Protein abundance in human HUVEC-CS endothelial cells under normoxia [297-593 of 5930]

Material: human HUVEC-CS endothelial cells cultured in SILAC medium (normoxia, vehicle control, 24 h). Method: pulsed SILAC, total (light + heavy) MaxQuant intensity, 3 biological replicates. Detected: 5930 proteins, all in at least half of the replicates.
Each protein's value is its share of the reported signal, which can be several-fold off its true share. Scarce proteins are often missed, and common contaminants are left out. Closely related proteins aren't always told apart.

Rank,Gene,Name,Share (ppm)
297,HSPE1-MOB4,Protein HSPE1-MOB4,660
298,SET/SETSIP,Protein SET,660
299,RPS28,Small ribosomal subunit protein eS28,650
300,SHMT2,"Serine hydroxymethyltransferase, mitochondrial",650
301,SF3B3,Splicing factor 3B subunit 3,650
302,RPL8,Large ribosomal subunit protein uL2,650
303,HINT1,Adenosine 5'-monophosphoramidase HINT1,650
304,ERH,Enhancer of rudimentary homolog,640
305,NASP,Nuclear autoantigenic sperm protein,640
306,TUBA1C,Tubulin alpha-1C chain,640
307,EIF3A,Eukaryotic translation initiation factor 3 subunit A,640
308,LMNB1,Lamin-B1,640
309,PSMA7,Proteasome subunit alpha type-7,630
310,PPIB,Peptidyl-prolyl cis-trans isomerase B,630
311,ARF1/ARF3,ADP-ribosylation factor 1,620
312,RPN1,Dolichyl-diphosphooligosaccharide--protein glycosyltransferase subunit 1,620
313,PRPF8,Pre-mRNA-processing-splicing factor 8,620
314,PHB1,Prohibitin 1,620
315,SARS1,"Serine--tRNA ligase, cytoplasmic",610
316,RPL11,Large ribosomal subunit protein uL5,610
317,G3BP1,Ras GTPase-activating protein-binding protein 1,610
318,SRSF1,Serine/arginine-rich splicing factor 1,610
319,IPO5,Importin-5,610
320,CAVIN1,Caveolae-associated protein 1,610
321,MACF1,"Microtubule-actin cross-linking factor 1, isoforms 1/2/3/5",610
322,RPS15A,Small ribosomal subunit protein uS8,600
323,ILF2,Interleukin enhancer-binding factor 2,600
324,CANX,Calnexin,600
325,H2AC6/H2AC4/H2AC25,Histone H2A type 1-C,600
326,DARS1,"Aspartate--tRNA ligase, cytoplasmic",600
327,RPS17,Small ribosomal subunit protein eS17,600
328,TXNDC5,Thioredoxin domain-containing protein 5,600
329,UQCRC1,"Cytochrome b-c1 complex subunit 1, mitochondrial",590
330,STMN1,Stathmin,590
331,GCN1,Stalled ribosome sensor GCN1,590
332,RNH1,Ribonuclease inhibitor,590
333,TPD52L2,Tumor protein D54,580
334,PSMC6,26S proteasome regulatory subunit 10B,580
335,NARS1,"Asparagine--tRNA ligase, cytoplasmic",580
336,COPA,Coatomer subunit alpha,580
337,MARS1,"Methionine--tRNA ligase, cytoplasmic",580
338,CD59,CD59 glycoprotein,580
339,PSMD2,26S proteasome non-ATPase regulatory subunit 2,580
340,RTN4,Reticulon-4,580
341,HSP90AB2P,Putative heat shock protein HSP 90-beta 2,570
342,ALDOC,Fructose-bisphosphate aldolase C,570
343,RCC2,Protein RCC2,570
344,EIF2S3/EIF2S3B,Eukaryotic translation initiation factor 2 subunit 3,570
345,RPL38,Large ribosomal subunit protein eL38,570
346,KHSRP,Far upstream element-binding protein 2,570
347,RAB1B/RAB1C,Ras-related protein Rab-1B,560
348,HYOU1,Hypoxia up-regulated protein 1,560
349,KARS1,Lysine--tRNA ligase,560
350,RRBP1,Ribosome-binding protein 1,560
351,ARPC1B,Actin-related protein 2/3 complex subunit 1B,560
352,SF3B2,Splicing factor 3B subunit 2,550
353,CAND1,Cullin-associated NEDD8-dissociated protein 1,540
354,CLIC4,Chloride intracellular channel protein 4,540
355,MYOF,Myoferlin,540
356,RHOC,Rho-related GTP-binding protein RhoC,540
357,GNB1,Guanine nucleotide-binding protein G(I)/G(S)/G(T) subunit beta-1,530
358,FKBP1A,Peptidyl-prolyl cis-trans isomerase FKBP1A,530
359,KIF5B,Kinesin-1 heavy chain,530
360,RPL9,Large ribosomal subunit protein uL6,530
361,RPS11,Small ribosomal subunit protein uS17,530
362,PPA1,Inorganic pyrophosphatase,530
363,ATP2A2,Sarcoplasmic/endoplasmic reticulum calcium ATPase 2,520
364,PRDX3,"Thioredoxin-dependent peroxide reductase, mitochondrial",520
365,FUS,RNA-binding protein FUS,520
366,HMGA1,High mobility group protein HMG-I/HMG-Y,510
367,ST13/ST13P5,Hsc70-interacting protein,510
368,MACROH2A1,Core histone macro-H2A.1,510
369,ALYREF,THO complex subunit 4,500
370,SSRP1,FACT complex subunit SSRP1,500
371,TXNRD1,"Thioredoxin reductase 1, cytoplasmic",500
372,S100A10,Protein S100-A10,490
373,MIF,Macrophage migration inhibitory factor,490
374,ACTR2,Actin-related protein 2,490
375,PSMC5,26S proteasome regulatory subunit 8,490
376,SLC25A3,Solute carrier family 25 member 3,490
377,DCTN2,Dynactin subunit 2,490
378,ANP32B,Acidic leucine-rich nuclear phosphoprotein 32 family member B,490
379,CAPNS1,Calpain small subunit 1,480
380,PHB2,Prohibitin-2,480
381,RPL29,Large ribosomal subunit protein eL29,480
382,SSB,Lupus La protein,480
383,RPL24,Large ribosomal subunit protein eL24,480
384,TBCA,Tubulin-specific chaperone A,480
385,NUDC,Nuclear migration protein nudC,470
386,TPR,Nucleoprotein TPR,470
387,RCN1,Reticulocalbin-1,470
388,EIF3C/EIF3CL,Eukaryotic translation initiation factor 3 subunit C,470
389,JPT1,Jupiter microtubule associated homolog 1,470
390,PDCD5,Programmed cell death protein 5,460
391,CBX3,Chromobox protein homolog 3,460
392,SRSF7,Serine/arginine-rich splicing factor 7,460
393,PSMC4,26S proteasome regulatory subunit 6B,460
394,PRPF19,Pre-mRNA-processing factor 19,460
395,STAT1,Signal transducer and activator of transcription 1-alpha/beta,460
396,UQCRC2,"Cytochrome b-c1 complex subunit 2, mitochondrial",450
397,PRMT1,Protein arginine N-methyltransferase 1,450
398,NQO1,NAD(P)H dehydrogenase [quinone] 1,450
399,EEF1A2,Elongation factor 1-alpha 2,450
400,TRIM4,E3 ubiquitin-protein ligase TRIM4,450
401,MCM7,DNA replication licensing factor MCM7,450
402,SNRPD1,Small nuclear ribonucleoprotein Sm D1,450
403,RPL13A,Large ribosomal subunit protein uL13,450
404,SEPTIN7,Septin-7,450
405,NCEH1,Neutral cholesterol ester hydrolase 1,440
406,PSMC2,26S proteasome regulatory subunit 7,440
407,TNPO1,Transportin-1,440
408,RARS1,"Arginine--tRNA ligase, cytoplasmic",440
409,MCM3,DNA replication licensing factor MCM3,440
410,SUPT16H,FACT complex subunit SPT16,440
411,UBE2L3,Ubiquitin-conjugating enzyme E2 L3,440
412,PYGL,"Glycogen phosphorylase, liver form",440
413,PSMD11,26S proteasome non-ATPase regulatory subunit 11,440
414,STRAP,Serine-threonine kinase receptor-associated protein,430
415,RPS21,Small ribosomal subunit protein eS21,430
416,C1QBP,"Complement component 1 Q subcomponent-binding protein, mitochondrial",430
417,VDAC2,Non-selective voltage-gated ion channel VDAC2,430
418,HNRNPDL,Heterogeneous nuclear ribonucleoprotein D-like,430
419,MYL1/MYL3,"Myosin light chain 1/3, skeletal muscle isoform",430
420,GSPT1,Eukaryotic peptide chain release factor GTP-binding subunit ERF3A,420
421,DDB1,DNA damage-binding protein 1,420
422,ACADVL,"Very long-chain specific acyl-CoA dehydrogenase, mitochondrial",420
423,SUMO2,Small ubiquitin-related modifier 2,420
424,RPS10-NUDT3,Protein RPS10-NUDT3,420
425,CS,"Citrate synthase, mitochondrial",420
426,TUBB6,Tubulin beta-6 chain,420
427,XPO1,Exportin-1,420
428,JPT2,Jupiter microtubule associated homolog 2,420
429,ATAD3B,ATPase family AAA domain-containing protein 3B,420
430,MAT2A,S-adenosylmethionine synthase isoform type-2,420
431,APEX1,DNA repair nuclease/redox regulator APEX1,420
432,CORO1C,Coronin-1C,420
433,SF3B1,Splicing factor 3B subunit 1,420
434,UPF1,Regulator of nonsense transcripts 1,420
435,PSMA1,Proteasome subunit alpha type-1,410
436,API5,Apoptosis inhibitor 5,410
437,RPL21,Large ribosomal subunit protein eL21,410
438,RPL35,Large ribosomal subunit protein uL29,410
439,CHORDC1,Cysteine and histidine-rich domain-containing protein 1,410
440,EGFR,Epidermal growth factor receptor,410
441,PFAS,Phosphoribosylformylglycinamidine synthase,410
442,TOP1,DNA topoisomerase 1,400
443,TOP2A,DNA topoisomerase 2-alpha,400
444,YWHAQ,14-3-3 protein theta,400
445,SRRM2,Serine/arginine repetitive matrix protein 2,400
446,EIF1,Eukaryotic translation initiation factor 1,400
447,NPEPPS,Puromycin-sensitive aminopeptidase,400
448,RPL36,Large ribosomal subunit protein eL36,400
449,PAFAH1B1,Platelet-activating factor acetylhydrolase IB subunit beta,400
450,HNRNPUL1,Heterogeneous nuclear ribonucleoprotein U-like protein 1,400
451,ACOT7,Cytosolic acyl coenzyme A thioester hydrolase,400
452,TRAP1,"Heat shock protein 75 kDa, mitochondrial",390
453,SMC2,Structural maintenance of chromosomes protein 2,390
454,ECHS1,"Enoyl-CoA hydratase, mitochondrial",390
455,EIF3B,Eukaryotic translation initiation factor 3 subunit B,390
456,RPN2,Dolichyl-diphosphooligosaccharide--protein glycosyltransferase subunit 2,390
457,MVP,Major vault protein,380
458,SEPTIN9,Septin-9,380
459,MCM4,DNA replication licensing factor MCM4,380
460,FH,"Fumarate hydratase, mitochondrial",380
461,ERP29,Endoplasmic reticulum resident protein 29,380
462,HNRNPF,Heterogeneous nuclear ribonucleoprotein F,380
463,RAC1,Ras-related C3 botulinum toxin substrate 1,380
464,CYC1,"Cytochrome c1, heme protein, mitochondrial",380
465,SOD2,"Superoxide dismutase [Mn], mitochondrial",370
466,PSMA6,Proteasome subunit alpha type-6,370
467,RAB7A,Ras-related protein Rab-7a,370
468,ANP32A,Acidic leucine-rich nuclear phosphoprotein 32 family member A,370
469,FBL,rRNA 2'-O-methyltransferase fibrillarin,370
470,STAU1,Double-stranded RNA-binding protein Staufen homolog 1,370
471,NIBAN2,Protein Niban 2,360
472,PAK2,Serine/threonine-protein kinase PAK 2,360
473,COPB1,Coatomer subunit beta,360
474,ACTBL2,Beta-actin-like protein 2,360
475,RUVBL1,RuvB-like 1,360
476,GARS1,Glycine--tRNA ligase,360
477,CSNK2A1/CSNK2A3,Casein kinase II subunit alpha,360
478,DCTN1,Dynactin subunit 1,360
479,SH3BGRL3,SH3 domain-binding glutamic acid-rich-like protein 3,360
480,CKAP5,Cytoskeleton-associated protein 5,350
481,TRIP13,Pachytene checkpoint protein 2 homolog,350
482,VASP,Vasodilator-stimulated phosphoprotein,350
483,CLUH,Clustered mitochondria protein homolog,350
484,PUF60,Poly(U)-binding-splicing factor PUF60,350
485,BSG,Basigin,350
486,PSMD1,26S proteasome non-ATPase regulatory subunit 1,350
487,ARPC4,Actin-related protein 2/3 complex subunit 4,350
488,DPYSL2,Dihydropyrimidinase-related protein 2,350
489,USP5,Ubiquitin carboxyl-terminal hydrolase 5,350
490,CTTN,Src substrate cortactin,350
491,GLO1,Lactoylglutathione lyase,350
492,ASNS,Asparagine synthetase [glutamine-hydrolyzing],350
493,ELAVL1,ELAV-like protein 1,350
494,ANP32E,Acidic leucine-rich nuclear phosphoprotein 32 family member E,350
495,YWHAH,14-3-3 protein eta,340
496,SERPINH1,Serpin H1,340
497,OLA1,Obg-like ATPase 1,340
498,SF3A1,Splicing factor 3A subunit 1,340
499,DAZAP1,DAZ-associated protein 1,340
500,GLUD1/GLUD2,"Glutamate dehydrogenase 1, mitochondrial",340
501,ACSL3,Fatty acid CoA ligase Acsl3,340
502,H1-2,Histone H1.2,340
503,CNDP2,Cytosolic non-specific dipeptidase,340
504,NOP56,Nucleolar protein 56,330
505,RPL15,Large ribosomal subunit protein eL15,330
506,PSAT1,Phosphoserine aminotransferase,330
507,CAD,Multifunctional protein CAD,330
508,PSME2,Proteasome activator complex subunit 2,330
509,EIF3D,Eukaryotic translation initiation factor 3 subunit D,330
510,EIF3G,Eukaryotic translation initiation factor 3 subunit G,330
511,MCM6,DNA replication licensing factor MCM6,330
512,MYH10,Myosin-10,330
513,AKR1A1,Aldo-keto reductase family 1 member A1,330
514,PSMA4,Proteasome subunit alpha type-4,330
515,DUT,"Deoxyuridine 5'-triphosphate nucleotidohydrolase, mitochondrial",330
516,ATP5PO,"ATP synthase peripheral stalk subunit OSCP, mitochondrial",330
517,PSMA2,Proteasome subunit alpha type-2,330
518,NOP58,Nucleolar protein 58,330
519,PPME1,Protein phosphatase methylesterase 1,330
520,PSMD3,26S proteasome non-ATPase regulatory subunit 3,320
521,RAB14,Ras-related protein Rab-14,320
522,ACAT2,"Acetyl-CoA acetyltransferase, cytosolic",320
523,MKI67,Proliferation marker protein Ki-67,320
524,RPL18A,Large ribosomal subunit protein eL20,320
525,CSDE1,Cold shock domain-containing protein E1,320
526,ANXA3,Annexin A3,320
527,G6PD,Glucose-6-phosphate 1-dehydrogenase,320
528,MCM5,DNA replication licensing factor MCM5,320
529,MCM2,DNA replication licensing factor MCM2,320
530,ACO1,Cytoplasmic aconitate hydratase,310
531,RTCB,RNA-splicing ligase RtcB homolog,310
532,QARS1,Glutamine--tRNA ligase,310
533,RPS24,Small ribosomal subunit protein eS24,310
534,EIF3L,Eukaryotic translation initiation factor 3 subunit L,310
535,TPM2,Tropomyosin beta chain,310
536,COPG1,Coatomer subunit gamma-1,310
537,UQCRH,"Cytochrome b-c1 complex subunit 6, mitochondrial",310
538,RCC1,Regulator of chromosome condensation,310
539,HUWE1,E3 ubiquitin-protein ligase HUWE1,310
540,ACAA2,"3-ketoacyl-CoA thiolase, mitochondrial",310
541,TALDO1,Transaldolase,310
542,HDLBP,Vigilin,310
543,GNB2,Guanine nucleotide-binding protein G(I)/G(S)/G(T) subunit beta-2,310
544,NUP155,Nuclear pore complex protein Nup155,310
545,MTCH2,Mitochondrial carrier homolog 2,310
546,RAD23B,UV excision repair protein RAD23 homolog B,310
547,DDOST,Dolichyl-diphosphooligosaccharide--protein glycosyltransferase 48 kDa subunit,310
548,HARS1,"Histidine--tRNA ligase, cytoplasmic",300
549,EPHA2,Ephrin type-A receptor 2,300
550,APRT,Adenine phosphoribosyltransferase,300
551,RUVBL2,RuvB-like 2,300
552,HADHA,"Trifunctional enzyme subunit alpha, mitochondrial",300
553,TWF1,Twinfilin-1,300
554,RALY,RNA-binding protein Raly,300
555,PSMD4,26S proteasome non-ATPase regulatory subunit 4,300
556,IARS1,"Isoleucine--tRNA ligase, cytoplasmic",300
557,COX5A,"Cytochrome c oxidase subunit 5A, mitochondrial",300
558,CTNNA1,Catenin alpha-1,300
559,PABPC4,Polyadenylate-binding protein 4,300
560,H2BC3/H2BC17/H2BC11/…,Histone H2B type 1-B,300
561,LARS1,"Leucine--tRNA ligase, cytoplasmic",290
562,SEPTIN11,Septin-11,290
563,COPB2,Coatomer subunit beta',290
564,ICAM1,Intercellular adhesion molecule 1,290
565,ARPC2,Actin-related protein 2/3 complex subunit 2,290
566,BRIX1,Ribosome biogenesis protein BRX1 homolog,290
567,UBR4,E3 ubiquitin-protein ligase UBR4,290
568,AK2,"Adenylate kinase 2, mitochondrial",290
569,ACAT1,"Acetyl-CoA acetyltransferase, mitochondrial",290
570,PSME1,Proteasome activator complex subunit 1,290
571,RPL19,Large ribosomal subunit protein eL19,280
572,CAST,Calpastatin,280
573,ETF1,Eukaryotic peptide chain release factor subunit 1,280
574,CAPZA2,F-actin-capping protein subunit alpha-2,280
575,BANF1,Barrier-to-autointegration factor,280
576,FEN1,Flap endonuclease 1,280
577,PSMC1,26S proteasome regulatory subunit 4,280
578,GMPS,GMP synthase [glutamine-hydrolyzing],280
579,S100A13,Protein S100-A13,280
580,CPNE1,Copine-1,280
581,EPB41L2,Band 4.1-like protein 2,280
582,ITGA3,Integrin alpha-3,280
583,AHSA1,Activator of 90 kDa heat shock protein ATPase homolog 1,280
584,EFHD2,EF-hand domain-containing protein D2,280
585,UBE2N,Ubiquitin-conjugating enzyme E2 N,280
586,SF3A3,Splicing factor 3A subunit 3,280
587,SNRNP70,U1 small nuclear ribonucleoprotein 70 kDa,280
588,CDK1,Cyclin-dependent kinase 1,280
589,STAT3,Signal transducer and activator of transcription 3,270
590,RAP1B,Ras-related protein Rap-1b,270
591,CDC37,Hsp90 co-chaperone Cdc37,270
592,EIF4H,Eukaryotic translation initiation factor 4H,270
593,GSS,Glutathione synthetase,270